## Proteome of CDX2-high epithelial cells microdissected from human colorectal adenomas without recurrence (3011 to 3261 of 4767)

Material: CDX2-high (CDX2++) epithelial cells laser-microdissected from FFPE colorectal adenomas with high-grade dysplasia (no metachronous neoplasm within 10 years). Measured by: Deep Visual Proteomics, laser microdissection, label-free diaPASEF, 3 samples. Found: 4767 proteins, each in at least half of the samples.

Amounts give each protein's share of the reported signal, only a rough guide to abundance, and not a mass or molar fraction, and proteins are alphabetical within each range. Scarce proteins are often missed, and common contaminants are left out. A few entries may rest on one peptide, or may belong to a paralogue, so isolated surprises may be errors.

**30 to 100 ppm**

| gene | protein id |
| --- | --- |
| A0A1W2PRB8 | A0A1W2PRB8 |
| A1BG | P04217 |
| AAMP | C9JG97 |
| ABCB10 | Q9NRK6 |
| ABCF2 | Q9UG63 |
| ABRAXAS2 | Q15018 |
| ABT1 | Q9ULW3 |
| ACSL1 | P33121 |
| ACSM3 | Q53FZ2 |
| ACTR1B | P42025 |
| ADH1A | P07327 |
| AHCTF1 | Q8WYP5 |
| ALDH1A2 | O94788 |
| ANKRD28 | O15084 |
| AP1G2 | O75843 |
| APOB | P04114 |
| APOL2 | J3KQL8 |
| ARHGAP17 | Q68EM7 |
| ARL3 | P36405 |
| ARMCX3 | Q9UH62 |
| ARPIN | Q7Z6K5 |
| ASAP2 | O43150 |
| ASPSCR1 | Q9BZE9 |
| ATOX1 | O00244 |
| ATXN10 | Q9UBB4 |
| BAG2 | O95816 |
| BET1L | Q9NYM9 |
| BID | P55957 |
| C4B | P0C0L5 |
| C8orf82 | H0YF29 |
| CA12 | O43570 |
| CAB39 | Q9Y376 |
| CALML4 | Q96GE6 |
| CAPS | Q13938 |
| CC2D1B | Q5T0F9 |
| CCDC93 | Q567U6 |
| CDC40 | O60508 |
| CDC42BPB | Q9Y5S2 |
| CEACAM7 | Q14002 |
| CEPT1 | Q9Y6K0 |
| CERS6 | Q6ZMG9 |
| CHCHD5 | Q9BSY4 |
| CHMP1A | Q9HD42 |
| CHMP7 | Q8WUX9 |
| CIAO2A | Q9H5X1 |
| CIAO3 | Q9H6Q4 |
| CIB1 | Q99828 |
| CKMT2 | P17540 |
| CLASP2 | E7ERI8 |
| CLIP2 | Q9UDT6 |
| CNNM3 | Q8NE01 |
| COL17A1 | Q9UMD9 |
| COPS3 | Q9UNS2 |
| COPS5 | Q92905 |
| COPZ1 | F8VYK5 |
| COQ3 | Q9NZJ6 |
| COQ4 | Q9Y3A0 |
| COQ6 | Q9Y2Z9 |
| CORO1A | P31146 |
| CRYM | Q14894 |
| CTAGE9 | A4FU28 |
| DAB2IP | Q5VWQ8 |
| DBN1 | Q16643 |
| DDB2 | Q92466 |
| DDC | P20711 |
| DDX10 | Q13206 |
| DDX51 | Q8N8A6 |
| DECR2 | Q9NUI1 |
| DHCR24 | Q15392 |
| DHRS7B | Q6IAN0 |
| DHX8 | Q14562 |
| DPCR1 | A0A1B0GV46 |
| DPP9 | Q86TI2 |
| ECI2 | O75521 |
| ECM1 | Q16610 |
| ECSIT | Q9BQ95 |
| EFL1 | Q7Z2Z2 |
| EIF4E | P06730 |
| EIF4EBP1 | Q13541 |
| ELP3 | Q9H9T3 |
| ENOPH1 | Q9UHY7 |
| ENPP4 | Q9Y6X5 |
| EPS15 | P42566 |
| EPS8L1 | Q8TE68 |
| ERI3 | F6UGJ8 |
| EXD2 | Q9NVH0 |
| EXOC3 | O60645 |
| FAM50A | Q14320 |
| FAT1 | Q14517 |
| FBXL8 | Q96CD0 |
| FBXO22 | Q8NEZ5 |
| GALNT3 | Q14435 |
| GALNT5 | Q7Z7M9 |
| GEMIN4 | I3L2C7 |
| GHDC | Q8N2G8 |
| GIPC2 | Q8TF65 |
| GIT2 | Q14161 |
| GLS | O94925 |
| GNB1 | P62873 |
| GPN1 | Q9HCN4 |
| GPRC5A | Q8NFJ5 |
| GRK2 | P25098 |
| GSTM5 | P46439 |
| H0Y626 | H0Y626 |
| H0YIV9 | H0YIV9 |
| HAT1 | O14929 |
| HAX1 | O00165 |
| HDAC3 | O15379 |
| HECTD1 | Q9ULT8 |
| HLA-E | P13747 |
| HMG20A | Q9NP66 |
| HSD17B11 | Q8NBQ5 |
| HTATSF1 | O43719 |
| IER3IP1 | Q9Y5U9 |
| INTS6 | Q9UL03 |
| IPO8 | O15397 |
| JPH1 | Q9HDC5 |
| KLC1 | Q07866 |
| L1RE1 | Q9UN81 |
| LAMB1 | P07942 |
| LAMC1 | P11047 |
| LRP10 | Q7Z4F1 |
| LRPAP1 | P30533 |
| LUC7L | Q9NQ29 |
| LUM | P51884 |
| LYAR | Q9NX58 |
| MAN2B1 | O00754 |
| MANF | P55145 |
| MARK2 | Q7KZI7 |
| MARS2 | Q96GW9 |
| MCEE | Q96PE7 |
| MCMBP | Q9BTE3 |
| MDC1 | Q14676 |
| MDN1 | Q9NU22 |
| MED12 | Q93074 |
| MESD | Q14696 |
| METAP2 | P50579 |
| MGAT1 | P26572 |
| MMS19 | Q96T76 |
| MON2 | Q7Z3U7 |
| MROH1 | Q8NDA8 |
| MRPL28 | Q13084 |
| MRPL34 | M0R226 |
| MRPL44 | Q9H9J2 |
| MRPS18B | Q9Y676 |
| MRPS30 | Q9NP92 |
| MT-ATP6 | P00846 |
| MTPAP | Q9NVV4 |
| MTPN | P58546 |
| MTX1 | Q13505 |
| NAXD | Q8IW45 |
| NDUFC2 | O95298 |
| NEDD4 | P46934 |
| NID2 | Q14112 |
| NME2 | P22392 |
| NMI | Q13287 |
| NMNAT1 | Q9HAN9 |
| NOA1 | Q8NC60 |
| NRDC | O43847 |
| NSA2 | O95478 |
| NSUN4 | Q96CB9 |
| NT5C3A | Q9H0P0 |
| OGT | O15294 |
| P4HA2 | O15460 |
| PAF1 | Q8N7H5 |
| PARN | O95453 |
| PATL1 | Q86TB9 |
| PCYT2 | Q99447 |
| PDSS2 | Q86YH6 |
| PFDN4 | Q9NQP4 |
| PHLDB1 | Q86UU1 |
| PIN1 | Q13526 |
| PLSCR1 | O15162 |
| POGLUT1 | Q8NBL1 |
| POLD2 | A0A087WWF6 |
| POLG | P54098 |
| POLR1B | Q9H9Y6 |
| POLR3A | O14802 |
| PPIG | Q13427 |
| PPIL2 | Q13356 |
| PPOX | P50336 |
| PRPF38B | Q5VTL8 |
| PSMB5 | P28074 |
| PSME4 | Q14997 |
| PTGR3 | Q8N4Q0 |
| QNG1 | Q5T6V5 |
| QPCTL | Q9NXS2 |
| RAB6D | Q53S08 |
| RBM42 | K7EP90 |
| RELN | P78509 |
| RHPN2 | Q8IUC4 |
| RNF31 | Q96EP0 |
| RPA3 | P35244 |
| RPF2 | Q9H7B2 |
| RPL10 | F8W7C6 |
| RPS6KA4 | A0A0A6YYC0 |
| SAMD1 | Q6SPF0 |
| SARG | Q9BW04 |
| SCAMP3 | O14828 |
| SCARB1 | Q8WTV0 |
| SDCBP | O00560 |
| SEPSECS | Q9HD40 |
| SGPL1 | O95470 |
| SHPK | Q9UHJ6 |
| SLC25A22 | Q9H936 |
| SLC44A1 | Q8WWI5 |
| SLX9 | Q9NSI2 |
| SMARCA2 | P51531 |
| SMC4 | E9PD53 |
| SMIM20 | Q8N5G0 |
| SMNDC1 | O75940 |
| SNRPB2 | P08579 |
| SPIN1 | Q9Y657 |
| SRSF5 | Q13243 |
| SSR3 | Q9UNL2 |
| STARD7 | Q9NQZ5 |
| STUB1 | Q9UNE7 |
| STX4 | Q12846 |
| STXBP5 | Q5T5C0 |
| STXBP6 | Q8NFX7 |
| STYK1 | Q6J9G0 |
| SURF6 | O75683 |
| SYAP1 | Q96A49 |
| SYK | P43405 |
| TAPBPL | Q9BX59 |
| TATDN1 | Q6P1N9 |
| TDP2 | O95551 |
| TERF2IP | Q9NYB0 |
| TICAM2 | Q86XR7 |
| TIMM22 | Q9Y584 |
| TIMM29 | Q9BSF4 |
| TIMM50 | Q3ZCQ8 |
| TM9SF1 | O15321 |
| TMCO1 | Q9UM00 |
| TMEM192 | Q8IY95 |
| TMEM201 | Q5SNT2 |
| TPSB2 | P20231 |
| TRMT112 | Q9UI30 |
| TRMT6 | Q9UJA5 |
| TSC2 | H3BMQ0 |
| TSNAX | Q99598 |
| UBE4A | Q14139 |
| UHRF1 | Q96T88 |
| USE1 | Q9NZ43 |
| USP19 | O94966 |
| VPS51 | Q9UID3 |
| WASHC4 | Q2M389 |
| YKT6 | O15498 |
| ZC3H11A | O75152 |
| ZMYM2 | Q9UBW7 |
| ZNF28 | P17035 |